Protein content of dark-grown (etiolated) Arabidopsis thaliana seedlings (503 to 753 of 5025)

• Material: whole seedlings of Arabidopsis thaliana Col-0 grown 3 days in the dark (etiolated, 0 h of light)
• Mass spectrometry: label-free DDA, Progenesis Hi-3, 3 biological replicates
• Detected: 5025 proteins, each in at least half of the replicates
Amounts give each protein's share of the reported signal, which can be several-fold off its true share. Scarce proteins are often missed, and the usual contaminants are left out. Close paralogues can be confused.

• Glyceraldehyde-3-phosphate dehydrogenase GAPB, chloroplastic (GAPB)  0.043%
• Importin subunit alpha-2 (IMPA2)  0.042%
• Large ribosomal subunit protein eL13z (RPL13B/RPL13C)  0.042%
• Oleosin 5 (At3g01570)  0.042%
• Large ribosomal subunit protein uL3z (ARP1)  0.042%
• Ras-related protein RABB1c (RABB1C)  0.042%
• Ribonuclease TUDOR 2 (TSN2)  0.042%
• Fumarate hydratase 1, mitochondrial (FUM1/FUM2)  0.042%
• Large ribosomal subunit protein uL1c (RPL1)  0.042%
• Putative 4-hydroxy-4-methyl-2-oxoglutarate aldolase 3 (At5g56260)  0.041%
• Glycine-rich protein 3 short isoform (GRP3S)  0.041%
• Clathrin heavy chain 1 (CHC1)  0.041%
• 12S seed storage protein CRD (CRD)  0.041%
• Thioredoxin reductase 2 (NTR2)  0.041%
• At2g32240/F22D22.1 (At2g32240)  0.041%
• Assimilatory sulfite reductase (ferredoxin), chloroplastic (SIR)  0.041%
• Ribonuclease TUDOR 1 (TSN1)  0.041%
• 5-methyltetrahydropteroyltriglutamate--homocysteine methyltransferase 2 (MS2)  0.041%
• (thale cress) hypothetical protein (At1g56580)  0.041%
• 1-aminocyclopropane-1-carboxylate oxidase 5 (At1g77330)  0.041%
• Aldehyde dehydrogenase family 2 member B4, mitochondrial (ALDH2B4)  0.041%
• V-type proton ATPase subunit G2 (VHA-G2)  0.041%
• Pectinesterase/pectinesterase inhibitor 18 (PME18)  0.04%
• Probable xyloglucan endotransglucosylase/hydrolase protein 18 (XTH18)  0.04%
• Pectinesterase, putative (At1g76160)  0.04%
• NADH dehydrogenase [ubiquinone] iron-sulfur protein 1, mitochondrial (EMB1467)  0.04%
• Small ribosomal subunit protein uS4z (RPS9B)  0.04%
• Probable calcium-binding protein CML14 (CML14)  0.04%
• Large ribosomal subunit protein uL1y (RPL10AB)  0.04%
• T-complex protein 1 subunit beta (CCT2)  0.04%
• (thale cress) hypothetical protein (At2g21620)  0.039%
• Spermidine synthase 1 (SPDSYN1)  0.039%
• Alpha-soluble NSF attachment protein 2 (ASNAP2/ASNAP1)  0.039%
• Inhibitor I9 domain-containing protein (At1g71950)  0.039%
• Glutamate-1-semialdehyde 2,1-aminomutase 2, chloroplastic (GSA2)  0.039%
• Glutathione S-transferase U20 (GSTU20)  0.039%
• Acetyl-CoA acetyltransferase 2 (ACCT2)  0.039%
• Gamma-aminobutyrate transaminase POP2, mitochondrial (POP2)  0.039%
• Jacalin-related lectin 35 (JAL35)  0.039%
• Proteasome subunit beta type-4 (PBG1)  0.039%
• Cytochrome b5 isoform B (CYTB5-B)  0.039%
• Thiocyanate methyltransferase 1 (HOL1)  0.039%
• Probable glutathione peroxidase 2 (GPX2)  0.039%
• Protein MODIFIER OF SNC1 11 (MOS11)  0.039%
• Ankyrin repeat domain-containing protein 2B (AKR2B)  0.039%
• Selenium-binding protein 1 (SBP1)  0.038%
• Large ribosomal subunit protein eL28z (RPL28A)  0.038%
• GDSL esterase/lipase At5g45670 (At5g45670)  0.038%
• Large ribosomal subunit protein uL15y (RPL27AB/RPL27AC)  0.038%
• Phosphoribulokinase, chloroplastic (At1g32060)  0.038%
• LL-diaminopimelate aminotransferase, chloroplastic (DAP)  0.038%
• 26S proteasome non-ATPase regulatory subunit 14 homolog (RPN11)  0.038%
• (thale cress) hypothetical protein (At1g14060)  0.038%
• Peptidyl-prolyl cis-trans isomerase FKBP62 (FKBP62)  0.038%
• Heat shock 70 kDa protein 10, mitochondrial (HSP70-10)  0.037%
• (thale cress) hypothetical protein (At1g27090)  0.037%
• Alpha/beta-Hydrolases superfamily protein (At2g32520)  0.037%
• Polyadenylate-binding protein 2 (PAB2)  0.037%
• DUF3700 domain-containing protein (At5g43830)  0.037%
• 12-oxophytodienoate reductase 1 (OPR1/At1g09400)  0.037%
• Chaperonin 60 subunit beta 2, chloroplastic (CPN60B2)  0.037%
• Nucleosome assembly protein 1;2 (NAP1;2)  0.037%
• Glyceraldehyde-3-phosphate dehydrogenase GAPCP1, chloroplastic (GAPCP1)  0.037%
• Eukaryotic translation initiation factor 5A-3 (ELF5A-3)  0.037%
• Aspartate aminotransferase, cytoplasmic isozyme 1 (ASP2/ASP4)  0.036%
• T-complex protein 1 subunit theta (CCT8)  0.036%
• 29 kDa ribonucleoprotein, chloroplastic (CP29A)  0.036%
• Protein TIC 40, chloroplastic (TIC40)  0.036%
• K Homology domain-containing protein (At2g25970)  0.036%
• Semialdehyde dehydrogenase family protein (At1g14810)  0.036%
• Acid phosphatase (At4g29270)  0.036%
• ATP-citrate synthase beta chain protein 2 (ACLB-2)  0.036%
• Glutamate decarboxylase 2 (GAD2/GAD5)  0.036%
• Proteasome subunit beta type-5-A (PBE1)  0.036%
• Eukaryotic translation initiation factor 3 subunit F (TIF3F1)  0.036%
• Eukaryotic initiation factor 4A-2 (TIF4A-2)  0.036%
• Hsp70-Hsp90 organizing protein 1 (HOP1)  0.036%
• Beta-D-xylosidase 4 (BXL4)  0.036%
• Valine--tRNA ligase, mitochondrial 1 (TWN2)  0.035%
• Phosphoserine aminotransferase 1, chloroplastic (PSAT1)  0.035%
• Biotin carboxylase, chloroplastic (CAC2)  0.035%
• AT1G03230.1  0.035%
• Malate dehydrogenase 2, mitochondrial (At3g15020)  0.035%
• Adenine phosphoribosyltransferase 1, chloroplastic (APT1)  0.035%
• T-complex protein 1 subunit gamma (CCT3)  0.035%
• 26S proteasome non-ATPase regulatory subunit 11 homolog (RPN6)  0.035%
• Small ribosomal subunit protein eS19x (RPS19C)  0.035%
• Large ribosomal subunit protein uL16z (RPL10A)  0.035%
• Probable inactive receptor kinase At5g16590 (At5g16590)  0.035%
• ERBB-3 BINDING PROTEIN 1 (EBP1)  0.035%
• Bet v I/Major latex protein domain-containing protein (At4g23680)  0.035%
• Thiamine thiazole synthase, chloroplastic (THI1)  0.034%
• Tubulin beta-6 chain (TUBB6)  0.034%
• Aspartate aminotransferase, chloroplastic (ASP5)  0.034%
• At1g67350 (At1g67350)  0.034%
• Tripeptidyl-peptidase 2 (TPP2)  0.034%
• Aldose 1-epimerase (At3g17940)  0.034%
• Importin subunit alpha-1 (IMPA1)  0.034%
• Glutathione reductase, cytosolic (At3g24170)  0.034%
• Glucose-6-phosphate 1-dehydrogenase 5, cytoplasmic (G6PD5)  0.034%
• Large ribosomal subunit protein eL14y (RPL14B)  0.034%
• 3-isopropylmalate dehydratase small subunit 1 (SSU1)  0.034%
• Coproporphyrinogen-III oxidase 1, chloroplastic (CPX1)  0.034%
• Glutaredoxin-C4 (GRXC4)  0.034%
• Hydroxymethylglutaryl-CoA synthase (HMGS)  0.034%
• 26S proteasome non-ATPase regulatory subunit 2 homolog A (RPN1A)  0.034%
• Magnesium-protoporphyrin IX monomethyl ester [oxidative] cyclase, chloroplastic (CRD1)  0.034%
• GDSL esterase/lipase At5g14450 (At5g14450)  0.033%
• Glycerophosphodiester phosphodiesterase GDPDL4 (GDPDL4)  0.033%
• Glutamate--cysteine ligase, chloroplastic (GSH1)  0.033%
• 10 kDa chaperonin 2, chloroplastic (CPN10-2)  0.033%
• Probable phosphoglucomutase, cytoplasmic 1 (At1g23190)  0.033%
• Aminopeptidase M1 (APM1)  0.033%
• Aquaporin PIP2-2 (PIP2-2)  0.033%
• Glutathione S-transferase DHAR3, chloroplastic (DHAR3)  0.033%
• Proteasome subunit alpha type-6-B (PAA2)  0.033%
• 26S proteasome regulatory subunit 6A homolog A (RPT5A/RPT5B)  0.033%
• Villin-3 (VLN3)  0.033%
• Ran-binding protein 1 homolog b (RANBP1B)  0.033%
• Chlorophyll a-b binding protein CP29.1, chloroplastic (LHCB4.1)  0.033%
• (thale cress) hypothetical protein (At5g64130)  0.033%
• Small ribosomal subunit protein uS3x (RPS3C)  0.032%
• S-formylglutathione hydrolase (SFGH)  0.032%
• Peptidyl-prolyl cis-trans isomerase CYP19-3 (CYP19-3)  0.032%
• Clathrin light chain 2 (CLC2)  0.032%
• Probable cysteine protease RD21C (RD21C)  0.032%
• Probable protein phosphatase 2C 39 (At3g15260)  0.032%
• Glutaredoxin-C1 (GRXC1)  0.032%
• Mitochondrial dicarboxylate/tricarboxylate transporter DTC (DTC)  0.032%
• Acetyl-coenzyme A carboxylase carboxyl transferase subunit alpha, chloroplastic (CAC3)  0.032%
• Small ribosomal subunit protein eS21z (RPS21B)  0.032%
• Carbamoyl phosphate synthase arginine-specific large chain, chloroplastic (CARB)  0.032%
• Peroxidase 34 (PER34/PER38)  0.032%
• Small ribosomal subunit protein eS27w (RPS27D)  0.032%
• Cyanate hydratase (CYN)  0.032%
• Small ribosomal subunit protein eS10y (RPS10B)  0.032%
• Cytochrome b-c1 complex subunit 7-1, mitochondrial (QCR7-1/QCR7-2)  0.032%
• NADP-dependent malic enzyme 2 (NADP-ME2/NADP-ME3)  0.032%
• Small COPII coat GTPase SAR1A (SAR1A)  0.032%
• Glycine cleavage system H protein 3, mitochondrial (GDH3)  0.032%
• Large ribosomal subunit protein uL13y (RPL13AB)  0.031%
• Adenylosuccinate synthetase, chloroplastic (PURA)  0.031%
• Cyclase-associated protein 1 (CAP1)  0.031%
• Beta carbonic anhydrase 1, chloroplastic (BCA1)  0.031%
• Protein transport protein SEC31 homolog B (SEC31B)  0.031%
• T-complex protein 1 subunit zeta 1 (CCT6A)  0.031%
• Proteasome subunit beta type-6 (PBA1)  0.031%
• UspA domain-containing protein (At3g11930)  0.031%
• AT5G19290.1  0.031%
• Isopentenyl-diphosphate Delta-isomerase I, chloroplastic (IPP1)  0.031%
• Beta-ketoacyl-[acyl-carrier-protein] synthase III, chloroplastic (At1g62640)  0.031%
• AT2G30200.1  0.031%
• Early nodulin-like protein 19 (ENODL19)  0.031%
• Eukaryotic translation initiation factor 3 subunit K (TIF3K1)  0.031%
• Lysine--tRNA ligase, cytoplasmic (At3g11710)  0.031%
• Dienelactone hydrolase domain-containing protein (At3g23600)  0.031%
• ATP-citrate synthase beta chain protein 1 (ACLB-1)  0.03%
• Aquaporin PIP1-3 (PIP1-3)  0.03%
• NADH dehydrogenase [ubiquinone] 1 beta subcomplex subunit 7 (At2g02050)  0.03%
• Monocopper oxidase-like protein SKU5 (SKU5)  0.03%
• Isocitrate dehydrogenase [NAD] regulatory subunit 2, mitochondrial (IDH2)  0.03%
• Berberine bridge enzyme-like 24 (At5g44380/At5g44400/FOX4)  0.03%
• Cytosolic calcium-binding protein 3 (CCaP3)  0.03%
• Plastid-lipid-associated protein 6, chloroplastic (PAP6)  0.03%
• (thale cress) hypothetical protein (At1g14930)  0.03%
• Ferredoxin--NADP reductase, leaf isozyme 2, chloroplastic (LFNR2)  0.03%
• Aldehyde dehydrogenase family 7 member B4 (ALDH7B4)  0.03%
• Protein DNA-DAMAGE INDUCIBLE 1 (DDI1)  0.03%
• Long chain acyl-CoA synthetase 6, peroxisomal (LACS6)  0.03%
• Heat shock 70 kDa protein 15 (HSP70-15)  0.03%
• 26S proteasome non-ATPase regulatory subunit 6 homolog (RPN7)  0.03%
• Ubiquitin-activating enzyme E1 1 (UBA1)  0.03%
• Prefoldin subunit 6 (PFD6)  0.03%
• NADP-dependent glyceraldehyde-3-phosphate dehydrogenase (ALDH11A3)  0.029%
• Small ribosomal subunit protein uS11y (RPS14B)  0.029%
• Presequence protease 1, chloroplastic/mitochondrial (PREP1)  0.029%
• Methylenetetrahydrofolate reductase (NADH) 2 (MTHFR2)  0.029%
• Phospholipid hydroperoxide glutathione peroxidase 1, chloroplastic (GPX1)  0.029%
• NADH dehydrogenase [ubiquinone] 1 beta subcomplex subunit 10-B (At3g18410)  0.029%
• Universal stress protein PHOS34 (PHOS34)  0.029%
• Large ribosomal subunit protein uL22z (RPL17A/RPL17B)  0.029%
• At2g10940/F15K19.1 (At2g10940)  0.029%
• Ubiquitin-conjugating enzyme E2 36 (UBC36)  0.029%
• ATP synthase epsilon chain, chloroplastic (atpE)  0.029%
• Cinnamyl alcohol dehydrogenase 4 (CAD4)  0.029%
• Photosystem II 22 kDa protein, chloroplastic (PSBS)  0.029%
• Nuclear transport factor 2 (NTF2)  0.029%
• Prefoldin subunit 1 (PFD1)  0.029%
• 6-phosphogluconate dehydrogenase, decarboxylating 2 (PGD2)  0.029%
• Photosystem II CP43 reaction center protein (psbC)  0.029%
• Large ribosomal subunit protein uL1z (RPL10AA)  0.029%
• T10F20.8 protein (At1g18070)  0.029%
• NADP-dependent malic enzyme 1 (NADP-ME1)  0.029%
• Subtilisin-like protease SBT1.1 (SBTI1.1)  0.029%
• Uncharacterized protein At5g43580 (At5g43580)  0.029%
• Binding partner of ACD11 1 (BPA1)  0.029%
• LEAF RUST 10 DISEASE-RESISTANCE LOCUS RECEPTOR-LIKE PROTEIN KINASE-like 1.4 (LRK10L-1.4)  0.029%
• Pyruvate kinase (At3g04050)  0.029%
• Ferredoxin--NADP reductase, root isozyme 1, chloroplastic (RFNR1)  0.029%
• Myrosinase 1 (TGG1/TGG2)  0.029%
• Nitrogen regulatory protein P-II homolog (GLB1)  0.029%
• Probable ADP-ribosylation factor GTPase-activating protein AGD9 (AGD9)  0.028%
• GDSL esterase/lipase APG (APG)  0.028%
• Translocase of chloroplast 159, chloroplastic (TOC159)  0.028%
• Beta-fructofuranosidase, insoluble isoenzyme CWINV1 (CWINV1)  0.028%
• Phosphoglycerate kinase 2, chloroplastic (At1g56190)  0.028%
• Eukaryotic translation initiation factor 3 subunit J (At5g37475)  0.028%
• (thale cress) hypothetical protein (At2g44310)  0.028%
• 26S proteasome regulatory subunit 4 homolog A (RPT2A)  0.028%
• 26S proteasome non-ATPase regulatory subunit 4 homolog (RPN10)  0.028%
• Photosystem II repair protein PSB27-H1, chloroplastic (PSB27-1)  0.028%
• Protein CURVATURE THYLAKOID 1A, chloroplastic (CURT1A)  0.028%
• ATP-dependent Clp protease proteolytic subunit 5, chloroplastic (CLPP5)  0.028%
• Heat shock protein 90-3 (HSP90-3)  0.028%
• UDP-xylose transporter 3 (UXT3)  0.028%
• Acyl-coenzyme A oxidase 4, peroxisomal (ACX4)  0.028%
• Small ribosomal subunit protein eS26z (RPS26B/RPS26A/RPS26C)  0.028%
• 17.7 kDa class II heat shock protein (HSP17.7)  0.028%
• Dolichyl-diphosphooligosaccharide--protein glycosyltransferase subunit 2 (RPN2)  0.028%
• Acyl-coenzyme A oxidase 3, peroxisomal (ACX3)  0.028%
• Dihydrolipoyl dehydrogenase 1, mitochondrial (LPD1)  0.028%
• Small ribosomal subunit protein uS8z/uS8w (RPS15AA/RPS15AC)  0.028%
• HIPL1 protein (HIPL1)  0.028%
• Ras-related protein RABD2a (RABD2A)  0.028%
• Protein ADP-ribosyltransferase PARP3 (PARP3)  0.028%
• Protein STRICTOSIDINE SYNTHASE-LIKE 9 (SSL9)  0.027%
• UPF0603 protein At1g54780, chloroplastic (At1g54780)  0.027%
• 30S ribosomal protein (At5g24490)  0.027%
• Glyceraldehyde-3-phosphate dehydrogenase GAPA1, chloroplastic (GAPA1)  0.027%
• Thioredoxin H5 (TRX5)  0.027%
• Glycerol kinase (GLPK)  0.027%
• Probable aldo-keto reductase 4 (At1g60710/At1g60750)  0.027%
• Dihydrolipoyllysine-residue succinyltransferase component of 2-oxoglutarate dehydrogenase complex 1, mitochondrial (At5g55070)  0.027%
• Guanosine nucleotide diphosphate dissociation inhibitor 2 (GDI2)  0.027%
• Coatomer subunit epsilon-1 (At1g30630)  0.027%
• Pyridoxal 5'-phosphate synthase subunit PDX1.1 (PDX11)  0.027%
• Probable 2,3-bisphosphoglycerate-independent phosphoglycerate mutase 2 (PGM2)  0.027%
• Small ribosomal subunit protein bS1c (RPS1)  0.027%
• Deoxyuridine 5'-triphosphate nucleotidohydrolase (DUT)  0.027%
• Large ribosomal subunit protein uL2z (RPL8A)  0.027%
• Succinate--CoA ligase [ADP-forming] subunit alpha-1, mitochondrial (At5g08300)  0.027%
• Guanosine nucleotide diphosphate dissociation inhibitor 1 (GDI1)  0.027%
• AT1G17100.1  0.027%
• Ras-related protein RABE1c (RABE1C)  0.027%
• Protein transport protein SEC24 C (SEC24C)  0.027%
• Protein disulfide-isomerase 5-2 (PDIL5-2)  0.027%
• Eukaryotic translation initiation factor isoform 4G-1 (EIF(ISO)4G1)  0.027%
• Ran-binding protein 1 homolog c (RANBP1C)  0.027%
• AT3G47800.1  0.027%
• Large ribosomal subunit protein uL30x (RPL7C)  0.026%
• ATP synthase subunit delta, chloroplastic (ATPD)  0.026%